# Ndufb9, NADH dehydrogenase [ubiquinone] 1 beta subcomplex subunit 9 in Mus musculus (entries 1 to 222 of 444)

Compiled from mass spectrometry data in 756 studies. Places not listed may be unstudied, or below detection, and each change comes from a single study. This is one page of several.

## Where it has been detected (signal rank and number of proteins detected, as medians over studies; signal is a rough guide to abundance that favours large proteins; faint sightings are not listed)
  right ventricle | #220 of 4800 (4 studies, 190 to 320)
  left ventricle | #220 of 4700 (6 studies, 190 to 240)
  Purkinje cells | #170 of 2600 (1 study)
  muscle-tendon junction | #200 of 3400 (1 study)
  left atrium | #290 of 5300 (2 studies, 200 to 380)
  right atrium | #300 of 5500 (2 studies, 200 to 390)
  heart | #260 of 3300 (39 studies, middle half 190 to 320)
  adipose tissue | #370 of 6500 (1 study)
  astrocytes | #390 of 6800 (2 studies, 340 to 440)
  liver-recruited macrophages | #340 of 4600 (1 study)
  corpus callosum | #360 of 5100 (2 studies, 300 to 430)
  cardiomyocytes | #200 of 1600 (4 studies, 160 to 250)
  brain endothelial cells | #400 of 4900 (4 studies, 180 to 670)
  heart left ventricle | #290 of 2500 (8 studies, middle half 240 to 340)
  soleus muscle | #310 of 2700 (9 studies, middle half 270 to 460)
  brown adipose tissue | #380 of 3800 (12 studies, middle half 240 to 500)
  extensor digitorum longus muscle | #360 of 3400 (2 studies, 240 to 480)
  stomach | #540 of 7700 (3 studies, 490 to 890)
  primary neurons | #590 of 9200 (1 study)
  heart infarct border zone | #360 of 2900 (1 study)
  gastrocnemius muscle | #350 of 2700 (7 studies, 190 to 560)
  tendon | #420 of 3600 (1 study)
  skeletal muscle fibers | #270 of 1500 (3 studies, 260 to 330)
  intestinal epithelial cells | #620 of 7300 (1 study)
  tibialis anterior muscle | #320 of 1900 (4 studies, 180 to 320)
  gastric epithelial cells | #480 of 4400 (1 study)
  skeletal muscle | #410 of 3200 (17 studies, middle half 320 to 530)
  small intestine | #570 of 6000 (2 studies, 550 to 590)
  dentate gyrus | #450 of 3800 (2 studies, 380 to 520)
  small intestine epithelium | #490 of 4200 (2 studies, 480 to 510)
  kidney | #540 of 4800 (28 studies, middle half 350 to 850)
  frontal cortex | #540 of 4200 (3 studies, 480 to 700)
  large intestine | #710 of 7300 (1 study)
  brainstem | #600 of 5000 (2 studies, 530 to 680)
  striatum | #590 of 4700 (9 studies, middle half 520 to 1100)
  colon (Mus musculus with Citrobacter rodentium) | #610 of 4700 (1 study)
  cortex | #530 of 3400 (4 studies, 470 to 1600)
  diaphragm | #720 of 6100 (1 study)
  hypothalamus | #660 of 5000 (8 studies, middle half 560 to 750)
  primary hepatocytes | #670 of 4900 (2 studies, 570 to 770)
  cerebellum | #580 of 3600 (11 studies, middle half 330 to 820)
  C2C12 myotubes | #590 of 3800 (3 studies, 520 to 2300)
  kidney tubules | #770 of 6100 (2 studies, 760 to 770)
  quadriceps muscle | #580 of 3100 (3 studies, 240 to 850)
  gonadal adipose tissue | #840 of 6400 (1 study)
  hippocampus | #680 of 4100 (46 studies, middle half 500 to 1000)
  medial prefrontal cortex | #560 of 2400 (1 study)
  oocytes and preimplantation embryos | #590 of 2600 (1 study)
  spinal cord | #670 of 3300 (6 studies, 410 to 1800)
  Hoxb8-derived macrophages | #840 of 5100 (2 studies, 480 to 1200)
  hippocampal CA pyramidal cell layer | #750 of 3800 (1 study)
  cecum | #800 of 4200 (1 study)
  muscle | #730 of 3500 (3 studies, 400 to 840)
  brain | #870 of 4700 (44 studies, middle half 510 to 1200)
  primary myoblasts | #910 of 5000 (2 studies, 790 to 1000)
  pancreatic islets | #990 of 5900 (5 studies, 260 to 1700)
  subcutaneous white adipose tissue | #1000 of 6100 (3 studies, 790 to 1700)
  sperm | #840 of 4200 (3 studies, 360 to 1000)
  hippocampal neurons | #1100 of 7300 (2 studies, 250 to 2000)
  cerebral cortex | #890 of 4800 (14 studies, middle half 520 to 1400)
  cortico-hippocampal neurons | #800 of 3800 (1 study)
  kidney (Mus musculus with Mouse kidney parvovirus) | #610 of 2100 (1 study)
  medial forebrain bundle | #520 of 1500 (1 study)
  neural retina | #1100 of 6200 (2 studies, 730 to 1400)
  nucleus accumbens | #600 of 1900 (3 studies, 510 to 2200)
  splenic red pulp macrophages | #1100 of 6400 (1 study)
  olfactory bulb | #870 of 3600 (3 studies, 570 to 1500)
  dentate gyrus granule cell layer | #890 of 3700 (1 study)
  ventral mesencephalon | #570 of 1500 (1 study)
  caudate putamen | #580 of 1500 (1 study)
  MIN6 cells | #1100 of 5600 (2 studies, 800 to 1500)
  blood myeloid cells | #1200 of 6000 (1 study)
  liver | #1100 of 4800 (89 studies, middle half 820 to 1500)
  microglia | #1200 of 6000 (9 studies, middle half 990 to 1800)
  circle of Willis | #1000 of 4000 (1 study)
  peritoneal macrophages | #1300 of 6800 (1 study)
  retina | #1100 of 4400 (13 studies, middle half 810 to 1400)
  osteoclasts | #940 of 3400 (1 study)
  motor cortex | #730 of 2100 (1 study)
  cardiac outflow tract | #1300 of 6200 (1 study)
  kidney cortex | #660 of 1700 (1 study)
  triceps brachii muscle | #720 of 2000 (1 study)
  glomerulus | #1100 of 4100 (4 studies, 380 to 1700)
  ventral tegmental area | #940 of 3200 (1 study)
  rectus femoris muscle | #860 of 2700 (1 study)
  pancreas | #1400 of 7400 (2 studies, 1400 to 1500)
  prefrontal cortex | #1300 of 5600 (4 studies, 740 to 1400)
  aortic root | #840 of 2400 (1 study)
  spleen T cells | #990 of 3300 (1 study)
  cortical neurons | #1200 of 4900 (9 studies, middle half 1100 to 2200)
  KP-1 cells | #1000 of 3600 (1 study)
  kidney glomerulus | #1600 of 8800 (1 study)
  immortalized bone marrow-derived macrophages | #1200 of 4300 (4 studies, 840 to 1400)
  ovary | #1500 of 6900 (2 studies, 1300 to 1600)
  dorsal root ganglion | #1600 of 7900 (3 studies, 700 to 3300)
  γδT17 cells | #1400 of 6100 (1 study)
  cancer-associated fibroblasts | #1300 of 5500 (1 study)
  hepatocytes | #1100 of 3900 (5 studies, 350 to 1900)
  hematopoietic progenitor cells | #1500 of 6600 (1 study)
  CGR8 cells | #1400 of 6000 (1 study)
  intestinal crypts | #1200 of 4100 (1 study)
  Hoxb8 progenitor cells | #1300 of 4800 (1 study)
  calvarial osteoblasts | #1300 of 4800 (1 study)
  flexor digitorum brevis muscle | #760 of 1700 (1 study)
  paw skin | #1600 of 6900 (2 studies, 1500 to 1600)
  gonadal white adipocytes | #1700 of 7600 (1 study)
  E0771 cells | #1500 of 6000 (1 study)
  intestine | #1500 of 6000 (4 studies, 820 to 2200)
  CD4+ T cells | #1600 of 7100 (7 studies, 1100 to 2800)
  pancreatic epithelial cells | #1400 of 5400 (1 study)
  colon epithelium (Mus musculus with Citrobacter rodentium) | #1500 of 6300 (1 study)
  proximal colon | #1500 of 5900 (1 study)
  distal colon | #1500 of 6000 (1 study)
  intestinal organoids | #1300 of 4600 (3 studies, 1200 to 1500)
  GT1-7 cells | #1200 of 3700 (1 study)
  glomeruli | #1900 of 9700 (1 study)
  colon | #1200 of 3700 (10 studies, middle half 1100 to 1600)
  sciatic nerve | #1600 of 6400 (5 studies, 1300 to 1800)
  superior mesenteric artery | #980 of 2400 (1 study)
  mixed forebrain culture | #1200 of 3300 (1 study)
  epididymal white adipose tissue | #1400 of 4800 (5 studies, 300 to 1700)
  thalamus | #1500 of 5200 (2 studies, 560 to 2400)
  gonadal white adipose tissue | #660 of 1000 (1 study)
  preCFU-E bone marrow progenitors | #1400 of 4400 (1 study)
  submandibular gland | #1300 of 3900 (1 study)
  leukemia stem cells | #1600 of 6100 (2 studies, 1100 to 2100)
  embryonic fibroblasts | #1700 of 6400 (20 studies, middle half 1400 to 3100)
  round spermatids | #1600 of 6100 (2 studies, 1500 to 1800)
  cerebral microvessels | #1000 of 2300 (1 study)
  retinal progenitor cells | #1400 of 4700 (1 study)
  cardiac endothelial cells | #980 of 2100 (1 study)
  hippocampal graft (Homo sapiens with Mus musculus) | #1900 of 7600 (1 study)
  KPK cells | #1300 of 3700 (1 study)
  thymus | #1900 of 7800 (3 studies, 900 to 2900)
  jejunum | #1600 of 5400 (3 studies, 770 to 2500)
  NCU10K cells | #1300 of 3600 (1 study)
  cone photoreceptors | #730 of 1100 (1 study)
  Y1 cells | #1300 of 3400 (1 study)
  spleen | #1800 of 7000 (10 studies, middle half 1500 to 2200)
  subcutaneous adipose tissue | #1700 of 6200 (2 studies, 1600 to 1900)
  embryonic cerebral cortex | #1700 of 6200 (2 studies)
  cultured microglia | #1900 of 7000 (1 study)
  cortical cultures | #1400 of 4200 (1 study)
  cortical cultures (Mus musculus with Human alphaherpesvirus 1) | #1400 of 4100 (1 study)
  lung | #1700 of 5700 (17 studies, middle half 1500 to 2500)
  ileum | #1700 of 6100 (1 study)
  cultured hippocampal neurons | #1500 of 4400 (1 study)
  small cell lung cancer cells | #1700 of 5700 (1 study)
  J774A.1 cells | #1800 of 5900 (1 study)
  prostate | #1300 of 3100 (2 studies, 980 to 1600)
  colon absorptive progenitor cells | #960 of 1600 (1 study)
  bone marrow-derived macrophages | #1800 of 5600 (8 studies, middle half 1600 to 1900)
  aorta | #1600 of 4400 (3 studies, 1600 to 2000)
  macrophages | #1800 of 5500 (2 studies, 1100 to 2400)
  T cells | #1900 of 6100 (3 studies, 1800 to 2600)
  back skin | #1400 of 3600 (1 study)
  suprachiasmatic nucleus | #930 of 1500 (1 study)
  splenic CD4+ T cells | #990 of 1700 (1 study)
  testis | #1700 of 5200 (9 studies, middle half 1500 to 2000)
  somites | #2100 of 7500 (1 study)
  spermatogonia | #1900 of 5900 (2 studies, 1800 to 2000)
  neural stem cells | #1500 of 4000 (3 studies, 1200 to 2100)
  activated B cells | #2200 of 7800 (2 studies, 1700 to 2600)
  colon enterocytes | #950 of 1500 (1 study)
  trachea | #890 of 1300 (1 study)
  blood progenitor cells | #2300 of 8300 (1 study)
  cortical neurons (Mus musculus with West Nile virus) | #1700 of 4800 (1 study)
  BV-2 cells | #2100 of 7100 (2 studies, 1100 to 3100)
  RAW264.7 cells | #1800 of 5300 (3 studies, 1800 to 1900)
  pluripotent stem cells | #2100 of 7000 (1 study)
  anterior presomitic mesoderm | #2200 of 7500 (1 study)
  oocytes | #1800 of 4700 (2 studies)
  CD8+ T cells | #2100 of 6800 (10 studies, middle half 1900 to 2800)
  colon crypt stem cells | #1100 of 1600 (1 study)
  Paneth cells | #1800 of 4600 (1 study)
  3T3-L1 adipocytes | #1400 of 3000 (1 study)
  N9 microglia | #2100 of 6300 (1 study)
  bone marrow-derived dendritic cells (Mus musculus with Murine coronavirus) | #1400 of 2600 (1 study)
  colon epithelial cells | #1800 of 4700 (5 studies, 420 to 2700)
  bone marrow | #2100 of 6200 (3 studies, 560 to 2200)
  bone marrow-derived dendritic cells | #1400 of 2600 (1 study)
  sublingual gland | #1700 of 3900 (1 study)
  pericytes | #1900 of 5000 (1 study)
  lung tumor | #1900 of 5000 (2 studies, 1700 to 2200)
  bone marrow pro/pre-B cells | #1800 of 4200 (1 study)
  mesangial cells | #1600 of 3500 (1 study)
  preosteoclasts | #2100 of 5600 (1 study)
  spinal cord stem cell cultures | #1900 of 4900 (1 study)
  IMG microglial cells | #2500 of 7700 (2 studies, 2200 to 2700)
  pre-B cells | #1500 of 3000 (2 studies, 1300 to 1700)
  preMegE bone marrow progenitors | #1800 of 4200 (1 study)
  pulmonary artery smooth muscle cells | #1300 of 2200 (1 study)
  visceral adipose tissue | #2200 of 6300 (2 studies, 1800 to 2700)
  mast cells | #2300 of 6600 (1 study)
  podocytes | #2100 of 5500 (2 studies, 1700 to 2600)
  2-cell embryo | #1400 of 2200 (1 study)
  cytotoxic T cells | #2400 of 6600 (5 studies, 2200 to 3400)
  posterior presomitic mesoderm | #2500 of 7400 (1 study)
  bEnd.3 cells | #2100 of 5300 (2 studies, 1800 to 2500)
  C2C12 cells | #2300 of 6100 (2 studies, 2000 to 2600)
  naive CD4+ T cells | #1600 of 3100 (1 study)
  Neuro-2a cells | #2400 of 6900 (3 studies, 1700 to 4000)
  thoracic aorta | #2600 of 7900 (1 study)
  lymph node fibroblastic reticular cells | #1500 of 2800 (1 study)
  spinal cord neural stem cells | #2200 of 5400 (1 study)
  neuroblastoma tumor | #2700 of 8200 (2 studies, 2500 to 2900)
  spermatocytes | #2500 of 7000 (1 study)
  BMA3.1A7 cells | #2200 of 5500 (1 study)
  B cells | #2400 of 6000 (3 studies, 2000 to 4900)
  reprogrammed hepatocytes | #1900 of 3800 (1 study)
  bone marrow monocytes | #2000 of 4100 (1 study)
  fibroblasts | #2500 of 6400 (2 studies, 1300 to 3700)
  cortical astrocytes | #2500 of 6500 (1 study)
  kidney medullary cells | #2000 of 4200 (1 study)
  embryo | #2300 of 5400 (2 studies, 2100 to 2500)
  glomerular endothelial cells | #2000 of 4000 (1 study)
  pancreatic cancer organoids | #2300 of 5100 (1 study)
  full-grown oocytes | #1500 of 2200 (1 study)
  spleen B cells | #2500 of 5900 (2 studies, 2100 to 2900)
  Hepa 1-6 cells | #2500 of 6100 (2 studies, 1700 to 3400)
  fetal liver HSPCs | #2000 of 3800 (1 study)
  Hoxb8-derived neutrophils | #2000 of 3900 (1 study)